== Mus musculus Rpf2, Ribosome production factor 2 homolog ==

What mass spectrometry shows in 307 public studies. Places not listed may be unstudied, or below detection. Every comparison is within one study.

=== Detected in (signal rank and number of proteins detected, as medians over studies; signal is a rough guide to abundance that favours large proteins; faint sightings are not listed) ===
- activated CD4+ T cells — rank 650 of 4600 (2 studies, 610 to 700)
- J774A.1 cells — rank 770 of 5900 (1 study)
- NSC-34 cells — rank 870 of 6300 (1 study)
- cancer-associated fibroblasts — rank 820 of 5500 (1 study)
- Neuro-2a cells — rank 810 of 5200 (4 studies, 440 to 1100)
- pluripotent stem cells — rank 940 of 7000 (1 study)
- IMG microglial cells — rank 1100 of 7700 (2 studies, 940 to 1200)
- LM3 cells — rank 980 of 5800 (1 study)
- retinal progenitor cells — rank 960 of 4700 (1 study)
- gastruloids — rank 1000 of 5000 (1 study)
- B16-F10 cells — rank 1300 of 7400 (1 study)
- N9 microglia — rank 1200 of 6300 (1 study)
- BMA3.1A7 cells — rank 1100 of 5500 (1 study)
- Pfa1 cells — rank 990 of 4100 (1 study)
- Th17 cells — rank 1100 of 4600 (2 studies, 500 to 1700)
- small cell lung cancer cells — rank 1200 of 5700 (1 study)
- RAW264.7 cells — rank 1200 of 5300 (3 studies, 1000 to 1600)
- T-cell blasts — rank 1100 of 4100 (1 study)
- BV-2 cells — rank 1300 of 6200 (3 studies, 1000 to 1900)
- CD8+ T cells — rank 1400 of 6500 (14 studies, middle half 1100 to 1600)
- head — rank 1300 of 5800 (1 study)
- activated B cells — rank 1500 of 7800 (2 studies, 1400 to 1600)
- lung adenocarcinoma cells — rank 1300 of 5500 (1 study)
- embryo — rank 1300 of 5700 (1 study)
- Th2 cells — rank 1500 of 7200 (2 studies, 1400 to 1600)
- embryonic stem cells — rank 1300 of 4900 (26 studies, middle half 860 to 1400)
- pre-B cells — rank 1000 of 3100 (1 study)
- CGR8 cells — rank 1400 of 6000 (1 study)
- T cells — rank 1500 of 6800 (2 studies, 1400 to 1500)
- Pfa1 embryonic fibroblasts — rank 800 of 1900 (1 study)
- neuroblastoma tumor — rank 1700 of 8200 (2 studies, 1300 to 2100)
- hematopoietic progenitor cells — rank 1600 of 6600 (1 study)
- blood progenitor cells — rank 1800 of 8300 (1 study)
- Y1 cells — rank 1200 of 3400 (1 study)
- CLU177 cells — rank 1300 of 4100 (1 study)
- Ba/F3 cells — rank 1400 of 4900 (3 studies, 1200 to 1800)
- anterior presomitic mesoderm — rank 1800 of 7500 (1 study)
- spinal cord stem cell cultures — rank 1800 of 7700 (1 study)
- Hepa 1-6 cells — rank 1700 of 6100 (2 studies, 1300 to 2100)
- posterior presomitic mesoderm — rank 1900 of 7400 (1 study)
- somites — rank 1900 of 7500 (1 study)
- immortalized macrophages — rank 1600 of 4900 (1 study)
- muscle satellite cells — rank 1200 of 2700 (1 study)
- spermatogonia — rank 1800 of 5900 (2 studies, 1500 to 2000)
- preCFU-E bone marrow progenitors — rank 1500 of 4400 (1 study)
- MEF cells — rank 1600 of 5100 (1 study)
- lymph node T cells — rank 1900 of 7000 (1 study)
- hepatoma cells — rank 2100 of 8600 (1 study)
- cytotoxic T cells — rank 1900 of 6600 (5 studies, 1200 to 2400)
- naive CD4+ T cells — rank 1600 of 4500 (1 study)
- intestinal organoids — rank 1700 of 5300 (2 studies, 1600 to 1800)
- fibroblasts — rank 1900 of 6400 (2 studies, 1300 to 2500)
- NIH-3T3 cells — rank 1700 of 4900 (7 studies, 1400 to 2200)
- LSK hematopoietic stem and progenitor cells — rank 930 of 1500 (1 study)
- immortalized bone marrow-derived macrophages — rank 1600 of 4400 (5 studies, 1100 to 1900)
- MutuDC cells — rank 2000 of 6400 (1 study)
- fetal liver HSPCs — rank 1500 of 3800 (1 study)
- CT26 cells — rank 1200 of 2100 (1 study)
- primary myoblasts — rank 1800 of 5000 (2 studies, 990 to 2600)
- mIMCD-3 cells — rank 1800 of 5100 (2 studies, 1100 to 2500)
- microglia — rank 2200 of 7000 (3 studies, 620 to 3200)
- LLC cells — rank 1900 of 5500 (1 study)
- MH22a cells — rank 2100 of 6300 (1 study)
- embryonic fibroblasts — rank 1900 of 5300 (22 studies, middle half 1400 to 2300)
- spinal cord macrophages — rank 2400 of 8400 (1 study)
- spermatocytes — rank 2200 of 7000 (1 study)
- osteoclasts — rank 1600 of 3400 (1 study)
- macrophages — rank 2000 of 5500 (2 studies)
- RIL-175 cells — rank 1200 of 1900 (1 study)
- Hoxb8 progenitor cells — rank 2000 of 4800 (1 study)
- spinal cord neural stem cells — rank 2100 of 5400 (1 study)
- AML12 cells — rank 1900 of 4100 (3 studies, 1400 to 2200)
- lung tumor-derived cells — rank 1300 of 1800 (1 study)
- thymus — rank 2600 of 7900 (2 studies, 2000 to 3300)
- blastocyst — rank 2000 of 4400 (3 studies, 1400 to 2900)
- RAW264.7 cells (Mus musculus with Streptococcus suis) — rank 1600 of 2800 (1 study)
- tenocytes — rank 2400 of 6200 (1 study)
- iKras PDAC cells — rank 2200 of 5100 (1 study)
- gastric epithelial cells — rank 2000 of 4400 (1 study)
- marginal zone B cells — rank 2200 of 4900 (1 study)
- splenic marginal zone B cells — rank 2200 of 4900 (1 study)
- cecal submucosal edema — rank 1400 of 2100 (1 study)
- muscle stem cells — rank 2400 of 5900 (2 studies, 1900 to 3000)
- naive CD8+ T cells — rank 2200 of 4700 (2 studies, 1800 to 2500)
- kidney medullary cells — rank 2100 of 4200 (1 study)
- mammary tumor cells — rank 1700 of 2700 (1 study)
- GT1-7 cells — rank 2100 of 4200 (1 study)
- splenic red pulp macrophages — rank 2600 of 6400 (1 study)
- bone marrow — rank 2900 of 7600 (2 studies, 2100 to 3700)
- testis — rank 3200 of 8900 (2 studies, 3000 to 3400)
- preMegE bone marrow progenitors — rank 2200 of 4200 (1 study)
- induced regulatory T cells — rank 2100 of 3800 (1 study)
- E0771 cells — rank 2800 of 6000 (1 study)
- CD4+ T cells — rank 3000 of 7100 (7 studies, 1400 to 3900)
- intestinal epithelial cells — rank 3000 of 7300 (1 study)
- bone marrow inflammatory monocytes — rank 2900 of 6700 (1 study)
- C2C12 cells — rank 2800 of 6100 (2 studies, 2700 to 2900)
- colon — rank 3500 of 9400 (2 studies, 3200 to 3800)
- colon epithelium (Mus musculus with Citrobacter rodentium) — rank 2900 of 6300 (1 study)
- intestinal crypts — rank 2200 of 3800 (2 studies, 2100 to 2300)
- bone marrow monocytes — rank 2300 of 4100 (1 study)
- bEnd.3 cells — rank 2700 of 5300 (2 studies, 2000 to 3400)
- AML cells — rank 2700 of 5600 (1 study)
- spleen — rank 3200 of 7500 (9 studies, middle half 2900 to 3900)
- embryo head — rank 3200 of 7400 (1 study)
- ML-1 cells — rank 3200 of 7000 (1 study)
- pancreatic epithelial cells — rank 2800 of 5400 (1 study)
- B16 cells — rank 2900 of 5600 (1 study)
- cortical astrocytes — rank 3100 of 6500 (1 study)
- peritoneal exudate cells — rank 2700 of 4700 (1 study)
- mini-oocytes — rank 3000 of 6000 (1 study)
- small intestine epithelium — rank 2700 of 4900 (1 study)
- lineage-negative bone marrow cells — rank 2500 of 4000 (1 study)
- spleen B cells — rank 3000 of 5900 (2 studies, 3000 to 3100)
- pericytes — rank 2800 of 5000 (1 study)
- liver-recruited macrophages — rank 2700 of 4600 (1 study)
- cortical neurons — rank 3000 of 5800 (4 studies, 2300 to 4200)
- glomerulus — rank 3400 of 7400 (2 studies, 3200 to 3700)
- Paneth cells — rank 2700 of 4600 (1 study)
- Paneth cells (Mus musculus with Salmonella enterica) — rank 2800 of 4600 (1 study)
- cardiac outflow tract — rank 3200 of 6200 (1 study)
- natural killer cells — rank 2800 of 4600 (1 study)
- bone marrow pro/pre-B cells — rank 2700 of 4200 (1 study)
- heart — rank 2900 of 4900 (3 studies, 2900 to 4600)
- inhibitory forebrain neurons — rank 2600 of 3800 (1 study)
- cardiomyocytes — rank 3100 of 5500 (1 study)
- preosteoclasts — rank 3200 of 5600 (1 study)
- lung tumor — rank 3000 of 5000 (2 studies, 2600 to 3500)
- retina — rank 3400 of 6100 (3 studies, 2800 to 4600)
- peritoneal macrophages — rank 3600 of 6800 (1 study)
- bone marrow-derived macrophages — rank 3400 of 6200 (5 studies, 2400 to 4100)
- paw skin — rank 3600 of 6900 (2 studies, 3600 to 3700)
- pancreatic cancer cells — rank 3700 of 7100 (1 study)
- neural stem cells — rank 2800 of 4000 (3 studies, 1200 to 3100)
- B cells — rank 3400 of 6000 (3 studies, 1700 to 4700)
- cultured microglia — rank 3700 of 7000 (1 study)
- lung — rank 3800 of 7100 (2 studies, 3300 to 4300)
- small intestine — rank 3800 of 6900 (1 study)
- forebrain excitatory neurons — rank 3100 of 4700 (1 study)
- pancreas — rank 4000 of 7400 (2 studies, 3600 to 4400)
- primary neurons — rank 4500 of 9200 (1 study)
- kidney — rank 4300 of 8200 (3 studies, 4300 to 5400)
- cortical neurons (Mus musculus with West Nile virus) — rank 3300 of 4800 (1 study)
- glomeruli — rank 4700 of 9700 (1 study)
- hippocampal neurons — rank 4300 of 8000 (1 study)
- liver — rank 4000 of 6800 (16 studies, middle half 3500 to 4600)
- blood myeloid cells — rank 3800 of 6000 (1 study)
- ovary — rank 3800 of 5900 (1 study)
- large intestine — rank 4400 of 7300 (1 study)
- podocytes — rank 4500 of 7400 (1 study)
- gonadal white adipocytes — rank 4500 of 7600 (1 study)
- hepatocytes — rank 4400 of 7100 (2 studies, 3800 to 5000)
- colon epithelial cells — rank 4400 of 6800 (3 studies, 1400 to 4600)
- distal colon — rank 4100 of 6000 (1 study)
- MIN6 cells — rank 4900 of 8300 (1 study)
- proximal colon — rank 4100 of 5900 (1 study)
- ileum — rank 4200 of 6100 (1 study)
- stomach — rank 4800 of 7700 (3 studies, 4300 to 5000)
- hippocampus — rank 4700 of 7500 (2 studies, 4500 to 4900)
- round spermatids — rank 4600 of 7000 (1 study)
- hypothalamus — rank 4600 of 6700 (2 studies, 4300 to 4800)
- thoracic aorta — rank 5000 of 7900 (1 study)
- cerebral cortex — rank 5200 of 8600 (1 study)
- brain — rank 5100 of 7800 (3 studies, 3800 to 6100)
- kidney glomerulus — rank 5400 of 8800 (1 study)
- forebrain — rank 5100 of 7600 (1 study)

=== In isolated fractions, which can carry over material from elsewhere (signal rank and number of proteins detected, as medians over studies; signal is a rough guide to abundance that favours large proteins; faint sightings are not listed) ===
- embryonic stem cells, acid-extracted histones — rank 82 of 1200 (1 study)
- pluripotent stem cells, chromatin — rank 220 of 5600 (1 study)
- Neuro-2a cells, insoluble fraction — rank 150 of 800 (1 study)
- embryonic stem cells, nucleus — rank 400 of 4900 (2 studies, 280 to 530)
- embryonic stem cells, chromatin — rank 370 of 3400 (6 studies, 96 to 460)
- embryonic stem cells, mitotic chromosomes — rank 360 of 3100 (1 study)
- epiblast stem cells, chromatin — rank 590 of 4000 (1 study)
- pachytene/diplotene/diakinesis spermatocytes, chromatin — rank 460 of 2000 (1 study)
- early differentiated embryonic stem cells, chromatin — rank 710 of 4200 (1 study)
- embryonic fibroblasts, chromatin gradient fraction 2 — rank 530 of 1900 (1 study)
- forebrain excitatory neurons, nucleus — rank 570 of 2100 (1 study)
- mesothelial cells, membranes — rank 970 of 6000 (1 study)
- small intestinal epithelial cells, membranes — rank 1200 of 6400 (1 study)
- C2C12 cells, nucleus — rank 1700 of 5800 (1 study)

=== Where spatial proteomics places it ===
- nucleus — RAW264.7 cells
- nucleus, non-chromatin — E14TG2a cells

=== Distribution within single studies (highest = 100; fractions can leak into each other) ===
- blastocyst 100, morula 40, 8-cell embryo 34, 4-cell embryo 12, down to late 2-cell embryo 6
- BV-2 cells 100, microglia 37, cultured microglia 24
- paw skin 100, dorsal root ganglion 45, dorsal spinal cord 35, sciatic nerve 16
- fractions of neural stem cells: nucleus 100, whole 44, cytosol 26
- fractions of 4T1 cells: small extracellular vesicles 100, 2800 g pellet 74, large extracellular vesicles 41, blebbisomes 19

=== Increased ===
- 8-cell embryo vs 4-cell embryo [mouse oocytes and preimplantation embryos]: 2.9-fold (n=3)
- LPS + IL-4 stimulation vs naive [primary B cells from mouse lymph nodes, activated in culture]: 3.8-fold (n=3)
- activated vs naive [primary B cells from mouse lymph nodes]: 3.9-fold (n=3)
- LPS and IL-4 (24 h) vs naive [CD19+ B cells sorted from lymph nodes of adult C57BL/6 mice]: 3.2-fold (n=3)
- TLR9 ligand added vs none, in wild-type B cells stimulated with anti-IgM and anti-CD40 [splenic CD23+ B cells from mice, purified and stimulated in vitro]: 1.4-fold (n=4)
- TLR9 ligand added vs none, in Rock1 knockout B cells stimulated with anti-IgM and anti-CD40 [splenic CD23+ B cells from mice, purified and stimulated in vitro]: 1.4-fold (n=4)
- anti-CD40 + IL-4 (40 h) vs naive [B cells purified from lymph nodes of adult C57BL/6 mice]: 2.4-fold (n=3)
- anti-IgM (40 h) vs naive [B cells purified from lymph nodes of adult C57BL/6 mice]: 2-fold (n=3)
- anti-IgM + anti-CD40 (40 h) vs naive [B cells purified from lymph nodes of adult C57BL/6 mice]: 2.4-fold (n=3)
- anti-IgM + anti-CD40 + IL-4 (40 h) vs naive [B cells purified from lymph nodes of adult C57BL/6 mice]: 2.5-fold (n=3)
- anti-IgM + IL-4 (40 h) vs naive [B cells purified from lymph nodes of adult C57BL/6 mice]: 2.2-fold (n=3)
- midostaurin (100 nM, 24 h) vs untreated [subcellular fractions of mouse Ba/F3 cells expressing FLT3-ITD in the juxtamembrane domain]: 1.8-fold (n=3)
- blastocyst vs full-grown oocyte [blastocysts from C57BL/6J female x PWK/PhJ male mice, cultured in vitro from 8-cell embryos vs full-grown oocytes of C57BL/6J female mice]: quantified only in Blastocyst (n=2)
- methyl beta-cyclodextrin (24 h) vs vehicle [membrane fraction of bone marrow cells from INR leukemic mice cultured ex vivo]: 1.5-fold (n=3)
- chronic inflammation vs control, in CD11b-low precursors [Ly6C-high CD11b-low monocytes (homeostatic osteoclast precursors) sorted from bone marrow of mice]: 1.6-fold (n=4)
- leukemia with heterozygous mutant IL7R vs control pro/pre-B cells [sorted CD45-intermediate B220-intermediate IgM-negative pro- and pre-B cell precursors from bone marrow of mice]: 2.1-fold (n=3)
- leukemia with homozygous mutant IL7R vs control pro/pre-B cells [sorted CD45-intermediate B220-intermediate IgM-negative pro- and pre-B cell precursors from bone marrow of mice]: 2.4-fold (n=3)
- CD3/CD28 activation for 24 h vs non-stimulated, empty vector [primary CD4+ T cells from mice transduced with an empty vector]: 1.9-fold (n=4)
- CD3/CD28 activation for 48 h vs non-stimulated, empty vector [primary CD4+ T cells from mice transduced with an empty vector]: 2-fold (n=4)
- CD3/CD28 stimulation for 48 h vs not stimulated, Foxk1 knockout [CD8+ T cells from wild-type mice]: 2.1-fold (n=4)
- DSS colitis vs untreated [FFPE colon tissue of mice]: 3.7-fold (n=3)
- wild-type C. rodentium-attached cells (6 dpi) vs uninfected [EpCAM+ colonic epithelial cells sorted from distal colon of C57BL/6 mice]: 1.5-fold (n=3)
- CRM12 C. rodentium-attached cells (6 dpi) vs uninfected [EpCAM+ colonic epithelial cells sorted from distal colon of C57BL/6 mice]: 1.7-fold (n=3)
- CYLD-deficient vs wild-type, day 4 of reprogramming [mouse embryonic fibroblasts and early iPSC colonies during reprogramming with Yamanaka factors]: 1.9-fold (n=3)
- wild-type Citrobacter rodentium infection vs uninfected [intestinal epithelial cells isolated from the colon of mice]: 1.8-fold (n=2)
- liver-specific Lonp1 knockout vs wild type [liver of mice]: 2.1-fold (n=3)
- 24 h activation with anti-CD3/CD28 vs resting, young mice [naive CD4+ T cells purified from spleens of mice]: 15-fold (n=3)
- valinomycin vs vehicle [mouse NIH-3T3 fibroblasts]: 1.6-fold (n=3)
- siRNA knockdown vs negative control siRNA [cultured NG2-positive pericytes from mouse skin]: 1.5-fold (n=3)
- Pkp2 conditional knockout vs control [right ventricle of mice]: 1.5-fold (n=5)
- round spermatids vs late diplotene spermatocytes [sorted male germ cells from mouse testis]: 1.7-fold (n=3)

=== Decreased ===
- Myc knockout vs control [splenic follicular B cells from mice, sorted and activated in culture with anti-IgM and IL-4 for 24 h]: 1.9-fold (n=3)
- rapamycin vs no rapamycin, both with anti-IgM + anti-CD40 + IL-4 [primary B cells from mouse lymph nodes, activated in culture]: 1.9-fold (n=3)
- 4 weeks vs 1 week of age [brain of C57BL/6J mice]: 2.6-fold (n=9)
- C. rodentium-attached vs non-attached cells, wild-type infection at 6 dpi [EpCAM+ colonic epithelial cells sorted from distal colon of C57BL/6 mice]: 1.9-fold (n=3)
- C. rodentium-attached vs non-attached cells, CRM12 infection at 6 dpi [EpCAM+ colonic epithelial cells sorted from distal colon of C57BL/6 mice]: 1.5-fold (n=3)
- oxaliplatin (50 uM, 48 h) vs vehicle [cultured dorsal root ganglion explants of adult wild-type mice]: 1.8-fold (n=4)
- oxaliplatin (25 uM, 48 h) vs vehicle [cultured dorsal root ganglion explants of adult wild-type mice]: 1.6-fold (n=4)
- Ctu1 knockout vs control, both with 50 nM rapamycin [mouse EPP2 pancreatic cancer cells with doxycycline-induced Cas9]: 1.5-fold (n=5)
- 50 nM rapamycin (40 h) vs DMSO in Ctu1 knockout cells [mouse EPP2 pancreatic cancer cells with doxycycline-induced Cas9]: 1.5-fold (n=5)
- differentiated enterocyte-like state (Wnt inhibition with IWP-2) vs crypt-like state (Wnt stimulation with CHIR99021) [mini-gut organoids grown from mouse Lgr5+ intestinal stem cells in Matrigel]: 8.5-fold (n=3)
- differentiated (Wnt inhibition, IWP-2) vs crypt-like (Wnt stimulation, CHIR99021) [mini-gut organoids grown in Matrigel from mouse Lgr5+ intestinal stem cells]: 8-fold (n=3)
- 4 weeks vs 1 week of age [kidney of C57BL/6J mice]: 1.6-fold (n=10)
- high-fat diet vs normal chow diet [liver of mice]: 1.6-fold (n=8)
- Neisseria OMVs (50 µg/mL, 24 h) vs PBS [mouse macrophages in culture]: 1.9-fold (n=3)
- LPS (100 ng/ml, 24 h) vs untrained [macrophages differentiated in culture from mouse Hoxb8 progenitors with M-CSF]: 1.7-fold (n=4)
- poly(I:C) (10 µg/ml, 24 h) vs untrained [macrophages differentiated in culture from mouse Hoxb8 progenitors with M-CSF]: 2.6-fold (n=4)
- IgE and IL-4 vs untreated [cultured primary mouse mast cells]: 1.9-fold (n=4)
- valinomycin with oleic acid vs valinomycin alone [mouse NIH-3T3 fibroblasts]: quantified only in Valinomycin (n=3)
- postnatal day 15 vs day 10 [oocytes isolated from mouse ovaries]: quantified only in P10 (n=6)
- zygotene vs leptotene spermatocytes [sorted male germ cells from mouse testis]: 1.7-fold (n=3)
- early diplotene vs late pachytene spermatocytes [sorted male germ cells from mouse testis]: 2.2-fold (n=3)

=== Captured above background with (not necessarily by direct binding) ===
- FUS pull-down vs control pull-down [affinity pull-downs from cultured mouse cells]: 3.5-fold (n=4)
- flow-sorted mitotic chromosomes vs mitotic lysate pellet [mitotic lysate pellet of metaphase-arrested mouse E14Tg2a embryonic stem cells]: 4.5-fold (n=3)
- EU-labelled vs no-EU control, 0 h of NANOG degradation [EU-RNA click-chemistry pull-downs from mouse embryonic stem cells]: 4.3-fold (n=3)
- EU-labelled vs no-EU control, 2 h of NANOG degradation [EU-RNA click-chemistry pull-downs from mouse embryonic stem cells]: 5.1-fold (n=3)
- EU-labelled vs no-EU control, 6 h of NANOG degradation [EU-RNA click-chemistry pull-downs from mouse embryonic stem cells]: 4-fold (n=3)
- CLOCK pull-down vs IgG control, ZT4 [chromatin immunoprecipitates from formaldehyde-crosslinked lung of C57BL/6N mice]: quantified only in CLOCK ZT4 (n=3)
- HOXA5 pull-down vs IgG control [chromatin immunoprecipitates from formaldehyde-crosslinked lung of C57BL/6N mice]: quantified only in HOXA5 (n=4)
- FLAG-Trnp1 pull-down vs untagged Trnp1 control [anti-FLAG pull-downs from nuclear extracts of mouse P19 cells expressing Trnp1]: 2.5-fold (n=3)
- EED pull-down from wild-type vs Eed knockout cells [anti-EED pull-downs from mouse trophoblast stem cells]: quantified only in wild type (n=3)

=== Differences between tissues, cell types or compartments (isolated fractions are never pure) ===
- brain capillary fraction vs whole brain lysate [Mus musculus]: 2.5-fold higher (n=4)
- nucleus vs whole cell input [mouse neural stem cells]: 2.3-fold higher (n=4)
- nucleus vs cytosol [mouse neural stem cells]: 3.5-fold higher (n=4)
- pDC vs cDC1 [Mus musculus]: 2-fold lower (n=4)
- pDC vs cDC2 [Mus musculus]: 2.2-fold lower (n=4)
- preCFU-E vs preMegE, both wild type [Mus musculus]: 1.8-fold higher (n=3)
- TIS vs parental cell lysate [Mus musculus T-cell blasts]: 32-fold lower (n=3)
- TIS vs parental cell lysate [Mus musculus T-cell blasts]: 120-fold lower (n=3)
- exosomes vs parental cell lysate [Mus musculus T-cell blasts]: 2-fold lower (n=3)